== APZ42_011578 – Uricase in Daphnia magna [A0A0P5Z5X8] ==

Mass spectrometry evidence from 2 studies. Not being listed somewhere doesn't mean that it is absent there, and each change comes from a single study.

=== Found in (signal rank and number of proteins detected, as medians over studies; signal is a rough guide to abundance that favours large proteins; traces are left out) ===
• whole organism: rank 440 of 2300 (1 study)
• whole body: rank 1000 of 4400 (1 study)
• gut: rank 1100 of 5000 (1 study)